PF3D7_0809200, histone acetyltransferase in Plasmodium falciparum [Q8IAS8]

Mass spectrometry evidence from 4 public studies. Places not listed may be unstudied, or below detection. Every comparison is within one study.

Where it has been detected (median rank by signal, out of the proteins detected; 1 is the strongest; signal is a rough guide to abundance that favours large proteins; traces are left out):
- cultured cells [#2300 of 3600 (1 study)]
- asexual blood stage (Plasmodium falciparum with Homo sapiens) [#3500 of 5900 (1 study)]

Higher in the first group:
- DPL deletion vs wild type, day 9 [Plasmodium falciparum IGP2 gametocytes in cultured human red blood cells]: 1.6-fold (n=4)

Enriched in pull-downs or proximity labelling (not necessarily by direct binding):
- rapalog-induced miniTurbo recruitment to PfVAP vs no rapalog [streptavidin pull-downs from Plasmodium falciparum 3D7 blood-stage parasites expressing 2xFKBP-PfVAP and FRB-miniTurbo]: 2-fold (n=3)